# Proteome of human OCI-Ly1 diffuse large B-cell lymphoma cells [1-263 of 7917]

OCI-Ly1 is a human germinal-centre B-cell-like diffuse large B-cell lymphoma cell line. Whole-cell lysates were digested with trypsin and measured by isobaric tandem-mass-tag labelling. The profile pools untreated cells, cells given a SUMOylation inhibitor that blocks the SUMO-activating enzyme, cells stimulated with interferon-gamma, and cells given both. The study asks how SUMOylation limits the peptides cancer cells display on HLA class I molecules.

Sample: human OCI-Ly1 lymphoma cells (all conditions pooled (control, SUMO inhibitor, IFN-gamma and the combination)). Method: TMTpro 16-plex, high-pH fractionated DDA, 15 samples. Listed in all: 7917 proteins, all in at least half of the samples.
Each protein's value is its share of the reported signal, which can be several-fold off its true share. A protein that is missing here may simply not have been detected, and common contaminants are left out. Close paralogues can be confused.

* MYH9, Myosin-9 [0.32%]
* PRKDC, DNA-dependent protein kinase catalytic subunit [0.32%]
* HSPA8, Heat shock cognate 71 kDa protein [0.25%]
* TLN1, Talin-1 [0.24%]
* EEF2, Elongation factor 2 [0.24%]
* DYNC1H1, Cytoplasmic dynein 1 heavy chain 1 [0.23%]
* ACTG1, Actin, cytoplasmic 2 [0.22%]
* HSP90AB1, Heat shock protein HSP 90-beta [0.21%]
* EEF1A1/EEF1A1P5, Elongation factor 1-alpha 1 [0.19%]
* HSPD1, 60 kDa heat shock protein, mitochondrial [0.18%]
* PKM, Pyruvate kinase [0.18%]
* ENO1, Alpha-enolase [0.17%]
* PARP1, Poly [ADP-ribose] polymerase 1 [0.16%]
* STIP1, Stress-induced-phosphoprotein 1 [0.16%]
* RNF213, E3 ubiquitin-protein ligase RNF213 [0.16%]
* LCP1, Plastin-2 [0.16%]
* SPTAN1, Spectrin alpha chain, non-erythrocytic 1 [0.16%]
* GAPDH, Glyceraldehyde-3-phosphate dehydrogenase [0.16%]
* IQGAP1, Ras GTPase-activating-like protein IQGAP1 [0.15%]
* FASN, Fatty acid synthase [0.15%]
* VCP, Transitional endoplasmic reticulum ATPase [0.15%]
* TUBB, Tubulin beta chain [0.15%]
* TPR, Nucleoprotein TPR [0.14%]
* CLTC, Clathrin heavy chain 1 [0.14%]
* PGK1, Phosphoglycerate kinase 1 [0.14%]
* SPTBN1, Spectrin beta chain, non-erythrocytic 1 [0.14%]
* ACTN4, Alpha-actinin-4 [0.14%]
* EIF4G1, Eukaryotic translation initiation factor 4 gamma 1 [0.14%]
* HSPA4, Heat shock 70 kDa protein 4 [0.14%]
* GCN1, Stalled ribosome sensor GCN1 [0.14%]
* CCT5, T-complex protein 1 subunit epsilon [0.14%]
* PRPF8, Pre-mRNA-processing-splicing factor 8 [0.13%]
* HSPA5, Endoplasmic reticulum chaperone BiP [0.13%]
* LRPPRC, Leucine-rich PPR motif-containing protein, mitochondrial [0.13%]
* EPRS1, Bifunctional glutamate/proline--tRNA ligase [0.13%]
* MACF1, Microtubule actin crosslinking factor 1 [0.12%]
* HNRNPM, Heterogeneous nuclear ribonucleoprotein M [0.12%]
* RANBP2, E3 SUMO-protein ligase RanBP2 [0.12%]
* SNRNP200, U5 small nuclear ribonucleoprotein 200 kDa helicase [0.12%]
* PPIA, Peptidyl-prolyl cis-trans isomerase A [0.12%]
* PDIA4, Protein disulfide-isomerase A4 [0.12%]
* NUMA1, Nuclear mitotic apparatus protein 1 [0.12%]
* ACLY, ATP-citrate synthase [0.12%]
* DDX5, Probable ATP-dependent RNA helicase DDX5 [0.12%]
* HSPA9, Stress-70 protein, mitochondrial [0.11%]
* MTHFD1, C-1-tetrahydrofolate synthase, cytoplasmic [0.11%]
* CANX, Calnexin [0.11%]
* MX1, Interferon-induced GTP-binding protein Mx1 [0.11%]
* VCL, Vinculin [0.11%]
* CCT8, T-complex protein 1 subunit theta [0.11%]
* CKAP5, Cytoskeleton-associated protein 5 [0.11%]
* CCT3, T-complex protein 1 subunit gamma [0.11%]
* TOP1, DNA topoisomerase 1 [0.11%]
* ALDOA, Fructose-bisphosphate aldolase A [0.11%]
* HSPH1, Heat shock protein 105 kDa [0.11%]
* IPO5, Importin-5 [0.11%]
* PLEC, Plectin [0.11%]
* TOP2B, DNA topoisomerase 2-beta [0.11%]
* MKI67, Proliferation marker protein Ki-67 [0.11%]
* UBR4, E3 ubiquitin-protein ligase UBR4 [0.1%]
* MSN, Moesin [0.1%]
* GTF2I, General transcription factor II-I [0.1%]
* HNRNPU, Heterogeneous nuclear ribonucleoprotein U [0.1%]
* MAP4, Microtubule-associated protein [0.1%]
* CENPF, Centromere protein F [0.1%]
* KTN1, Kinectin [0.1%]
* SMC1A, Structural maintenance of chromosomes protein 1A [0.1%]
* XRCC6, X-ray repair cross-complementing protein 6 [0.1%]
* ATP5F1A, ATP synthase F(1) complex subunit alpha, mitochondrial [0.1%]
* GDI2, Rab GDP dissociation inhibitor beta [0.098%]
* ATIC, Bifunctional purine biosynthesis protein ATIC [0.098%]
* CHD4, Chromodomain-helicase-DNA-binding protein 4 [0.098%]
* PDIA3, Protein disulfide-isomerase A3 [0.097%]
* AARS1, Alanine--tRNA ligase, cytoplasmic [0.097%]
* CSE1L, Exportin-2 [0.095%]
* CAD, Multifunctional protein CAD [0.094%]
* SMC2, Structural maintenance of chromosomes protein 2 [0.094%]
* STAT1, Signal transducer and activator of transcription 1-alpha/beta [0.093%]
* EIF3A, Eukaryotic translation initiation factor 3 subunit A [0.093%]
* HSP90AA1, Heat shock protein HSP 90-alpha [0.093%]
* CCT2, T-complex protein 1 subunit beta [0.092%]
* PTPRC, Receptor-type tyrosine-protein phosphatase C [0.091%]
* DNMT1, DNA (cytosine-5)-methyltransferase 1 [0.091%]
* LMNB1, Lamin-B1 [0.09%]
* CCT4, T-complex protein 1 subunit delta [0.09%]
* H2AX, Histone H2AX [0.09%]
* SUPT16H, FACT complex subunit SPT16 [0.09%]
* KHSRP, Far upstream element-binding protein 2 [0.089%]
* SMC3, Structural maintenance of chromosomes protein 3 [0.087%]
* CAND1, Cullin-associated NEDD8-dissociated protein 1 [0.086%]
* PRDX1, Peroxiredoxin-1 [0.086%]
* SMC4, Structural maintenance of chromosomes protein 4 [0.086%]
* PLCG2, 1-phosphatidylinositol 4,5-bisphosphate phosphodiesterase gamma-2 [0.085%]
* PDCD6IP, Programmed cell death 6-interacting protein [0.085%]
* TPP2, Tripeptidyl-peptidase 2 [0.085%]
* DOCK2, Dedicator of cytokinesis protein 2 [0.085%]
* ILF3, Interleukin enhancer-binding factor 3 [0.084%]
* TOP2A, DNA topoisomerase 2-alpha [0.084%]
* VPS13C, Intermembrane lipid transfer protein VPS13C [0.084%]
* SMCHD1, Structural maintenance of chromosomes flexible hinge domain-containing protein 1 [0.084%]
* H2BC17/H2BC3, Histone H2B type 1-O [0.083%]
* USP7, Ubiquitin carboxyl-terminal hydrolase 7 [0.083%]
* RRBP1, Ribosome-binding protein 1 [0.083%]
* CALR, Calreticulin [0.083%]
* AKAP9, A-kinase anchor protein 9 [0.083%]
* CNOT1, CCR4-NOT transcription complex subunit 1 [0.081%]
* GSTP1, Glutathione S-transferase P [0.081%]
* NONO, Non-POU domain-containing octamer-binding protein [0.081%]
* SF3B1, Splicing factor 3B subunit 1 [0.081%]
* P4HB, Protein disulfide-isomerase [0.08%]
* RAD50, DNA repair protein RAD50 [0.08%]
* PCNA, Proliferating cell nuclear antigen [0.08%]
* HUWE1, E3 ubiquitin-protein ligase HUWE1 [0.08%]
* KIF5B, Kinesin-1 heavy chain [0.078%]
* EEA1, Early endosome antigen 1 [0.078%]
* GPI, Glucose-6-phosphate isomerase [0.078%]
* KPNB1, Importin subunit beta-1 [0.077%]
* MDN1, Midasin [0.077%]
* NCL, Nucleolin [0.077%]
* MCM5, DNA replication licensing factor MCM5 [0.077%]
* HSP90B1, Endoplasmin [0.076%]
* GOLGB1, Golgin subfamily B member 1 [0.075%]
* PARP14, Protein mono-ADP-ribosyltransferase PARP14 [0.075%]
* XPO1, Exportin-1 [0.075%]
* CCT7, T-complex protein 1 subunit eta [0.075%]
* TCP1, T-complex protein 1 subunit alpha [0.075%]
* UBA1, Ubiquitin-like modifier-activating enzyme 1 [0.074%]
* EIF4A1, Eukaryotic initiation factor 4A-I [0.074%]
* XRCC5, X-ray repair cross-complementing protein 5 [0.074%]
* HNRNPK, Heterogeneous nuclear ribonucleoprotein K [0.074%]
* RPL3, Large ribosomal subunit protein uL3 [0.074%]
* HEATR1, HEAT repeat-containing protein 1 [0.074%]
* H4C1, Histone H4 [0.073%]
* BAZ1B, Tyrosine-protein kinase BAZ1B [0.073%]
* MDH2, Malate dehydrogenase, mitochondrial [0.073%]
* ATP5F1B, ATP synthase F(1) complex subunit beta, mitochondrial [0.073%]
* PSMD1, 26S proteasome non-ATPase regulatory subunit 1 [0.072%]
* PDS5A, Sister chromatid cohesion protein PDS5 homolog A [0.072%]
* SF3B3, Splicing factor 3B subunit 3 [0.072%]
* EHD1, EH domain-containing protein 1 [0.072%]
* PRRC2C, Protein PRRC2C [0.072%]
* PABPC1, Polyadenylate-binding protein 1 [0.072%]
* YWHAE, 14-3-3 protein epsilon [0.071%]
* MCM3, DNA replication licensing factor MCM3 [0.071%]
* NAA15, N-alpha-acetyltransferase 15, NatA auxiliary subunit [0.071%]
* MYCBP2, E3 ubiquitin-protein ligase MYCBP2 [0.071%]
* TRRAP, Transformation/transcription domain-associated protein [0.07%]
* ACO2, Aconitate hydratase, mitochondrial [0.07%]
* ADAR, Double-stranded RNA-specific adenosine deaminase [0.07%]
* HSPA1B/HSPA1A, Heat shock 70 kDa protein 1B [0.07%]
* AHCY, Adenosylhomocysteinase [0.07%]
* DHX9, ATP-dependent RNA helicase A [0.07%]
* FABP5, Fatty acid-binding protein 5 [0.069%]
* PFN1, Profilin-1 [0.069%]
* LDHA, L-lactate dehydrogenase A chain [0.069%]
* RPL4, Large ribosomal subunit protein uL4 [0.069%]
* DDX46, Probable ATP-dependent RNA helicase DDX46 [0.069%]
* HNRNPL, Heterogeneous nuclear ribonucleoprotein L [0.069%]
* DDX21, Nucleolar RNA helicase 2 [0.069%]
* ECPAS, Proteasome adapter and scaffold protein ECM29 [0.068%]
* SND1, Staphylococcal nuclease domain-containing protein 1 [0.068%]
* ASNS, Asparagine synthetase [glutamine-hydrolyzing] [0.068%]
* PA2G4, Proliferation-associated protein 2G4 [0.068%]
* DARS1, Aspartate--tRNA ligase, cytoplasmic [0.068%]
* HMGB1, High mobility group protein B1 [0.068%]
* DDB1, DNA damage-binding protein 1 [0.068%]
* RARS1, Arginine--tRNA ligase, cytoplasmic [0.067%]
* EFTUD2, 116 kDa U5 small nuclear ribonucleoprotein component [0.067%]
* TUBA1A/TUBA3D/TUBA3C/…, Tubulin alpha-1A chain [0.067%]
* ATM, Serine-protein kinase ATM [0.067%]
* PSMC2, 26S proteasome regulatory subunit 7 [0.066%]
* NSF, Vesicle-fusing ATPase [0.066%]
* NPEPPS, Puromycin-sensitive aminopeptidase [0.066%]
* SFPQ, Splicing factor, proline- and glutamine-rich [0.066%]
* ROCK1, Rho-associated protein kinase 1 [0.066%]
* MCM6, DNA replication licensing factor MCM6 [0.066%]
* NNT, NAD(P) transhydrogenase, mitochondrial [0.066%]
* NCAPD2, Condensin complex subunit 1 [0.065%]
* ABCF2, ATP-binding cassette sub-family F member 2 [0.065%]
* TUFM, Elongation factor Tu, mitochondrial [0.065%]
* ACACA, Acetyl-CoA carboxylase 1 [0.065%]
* MCM4, DNA replication licensing factor MCM4 [0.065%]
* LDHB, L-lactate dehydrogenase B chain [0.065%]
* SMARCA5, SWI/SNF-related matrix-associated actin-dependent regulator of chromatin subfamily A member 5 [0.065%]
* TRAP1, Heat shock protein 75 kDa, mitochondrial [0.065%]
* WDFY4, WD repeat- and FYVE domain-containing protein 4 [0.064%]
* BPTF, Nucleosome-remodeling factor subunit BPTF [0.064%]
* ST13/ST13P5, Hsc70-interacting protein [0.064%]
* HADHA, Trifunctional enzyme subunit alpha, mitochondrial [0.064%]
* TRIP11, Thyroid receptor-interacting protein 11 [0.064%]
* EIF5B, Eukaryotic translation initiation factor 5B [0.063%]
* ABCE1, ATP-binding cassette sub-family E member 1 [0.063%]
* COPA, Coatomer subunit alpha [0.063%]
* TKT, Transketolase [0.063%]
* UPF1, Regulator of nonsense transcripts 1 [0.063%]
* DIAPH1, Protein diaphanous homolog 1 [0.063%]
* TNPO1, Transportin-1 [0.063%]
* PFKP, ATP-dependent 6-phosphofructokinase, platelet type [0.063%]
* EIF4G2, Eukaryotic translation initiation factor 4 gamma 2 [0.063%]
* PSMD11, 26S proteasome non-ATPase regulatory subunit 11 [0.063%]
* RPL5, Large ribosomal subunit protein uL18 [0.062%]
* SF3A1, Splicing factor 3A subunit 1 [0.062%]
* MCM2, DNA replication licensing factor MCM2 [0.062%]
* HCFC1, Host cell factor 1 [0.062%]
* LARS1, Leucine--tRNA ligase, cytoplasmic [0.062%]
* EIF3B, Eukaryotic translation initiation factor 3 subunit B [0.061%]
* YARS1, Tyrosine--tRNA ligase, cytoplasmic [0.061%]
* RIGI, Antiviral innate immune response receptor RIG-I [0.061%]
* GMPS, GMP synthase [glutamine-hydrolyzing] [0.061%]
* HNRNPR, Heterogeneous nuclear ribonucleoprotein R [0.061%]
* GARS1, Glycine--tRNA ligase [0.06%]
* MX2, Interferon-induced GTP-binding protein Mx2 [0.06%]
* PDCD11, Protein RRP5 homolog [0.06%]
* EZR, Ezrin [0.06%]
* PAK2, Serine/threonine-protein kinase PAK 2 [0.06%]
* DDX1, ATP-dependent RNA helicase DDX1 [0.06%]
* FKBP4, Peptidyl-prolyl cis-trans isomerase FKBP4 [0.06%]
* PSMC5, 26S proteasome regulatory subunit 8 [0.06%]
* GART, Trifunctional purine biosynthetic protein adenosine-3 [0.06%]
* PPP2R1A, Serine/threonine-protein phosphatase 2A 65 kDa regulatory subunit A alpha isoform [0.06%]
* LAP3, Cytosol aminopeptidase [0.06%]
* COPB2, Coatomer subunit beta' [0.06%]
* HNRNPUL2, Heterogeneous nuclear ribonucleoprotein U-like protein 2 [0.059%]
* VARS1, Valine--tRNA ligase [0.059%]
* YWHAZ, 14-3-3 protein zeta/delta [0.059%]
* ACTR3, Actin-related protein 3 [0.059%]
* ATP1A1, Sodium/potassium-transporting ATPase subunit alpha-1 [0.059%]
* NSUN2, RNA cytosine C(5)-methyltransferase NSUN2 [0.059%]
* AP1B1, AP-1 complex subunit beta-1 [0.059%]
* MATR3, Matrin-3 [0.059%]
* IARS1, Isoleucine--tRNA ligase, cytoplasmic [0.059%]
* TFRC, Transferrin receptor protein 1 [0.058%]
* MSH2, DNA mismatch repair protein Msh2 [0.058%]
* COPB1, Coatomer subunit beta [0.058%]
* HYOU1, Hypoxia up-regulated protein 1 [0.058%]
* AGL, Glycogen debranching enzyme [0.058%]
* DNAJC13, DnaJ homolog subfamily C member 13 [0.058%]
* CCDC88A, Girdin [0.058%]
* CUL4B, Cullin-4B [0.058%]
* DDX6, Probable ATP-dependent RNA helicase DDX6 [0.057%]
* IMMT, MICOS complex subunit MIC60 [0.057%]
* MSH6, DNA mismatch repair protein Msh6 [0.057%]
* TPI1, Triosephosphate isomerase [0.057%]
* KARS1, Lysine--tRNA ligase [0.056%]
* YLPM1, YLP motif-containing protein 1 [0.056%]
* FKBP5, Peptidyl-prolyl cis-trans isomerase FKBP5 [0.056%]
* HNRNPD, Heterogeneous nuclear ribonucleoprotein D0 [0.056%]
* USP9X, Ubiquitin carboxyl-terminal hydrolase 9X [0.056%]
* TALDO1, Transaldolase [0.056%]
* PGM1, Phosphoglucomutase-1 [0.055%]
* G3BP1, Ras GTPase-activating protein-binding protein 1 [0.055%]
* CAP1, Adenylyl cyclase-associated protein 1 [0.055%]
* NUDC, Nuclear migration protein nudC [0.055%]
* PSMD2, 26S proteasome non-ATPase regulatory subunit 2 [0.055%]
* IGF2BP3, Insulin-like growth factor 2 mRNA-binding protein 3 [0.055%]
* HDLBP, Vigilin [0.055%]
* PSMD3, 26S proteasome non-ATPase regulatory subunit 3 [0.055%]
* SYMPK, Symplekin [0.055%]
* EIF2A, Eukaryotic translation initiation factor 2A [0.055%]
* PSMC3, 26S proteasome regulatory subunit 6A [0.055%]
* PPA1, Inorganic pyrophosphatase [0.055%]
* NASP, Nuclear autoantigenic sperm protein [0.055%]
* UGGT1, UDP-glucose:glycoprotein glucosyltransferase 1 [0.055%]

Chaperones (HSPA8, HSP90AB1, HSPD1), translation elongation factors, glycolytic enzymes and cytoskeletal proteins lead the list, as expected for a proliferating cell line. The leukocyte actin-bundling protein L-plastin (LCP1) reflects the haematopoietic origin of the cells. The interferon-induced GTPase MX1 ranks among the most abundant proteins, consistent with interferon signalling in the treated cells included in the pool.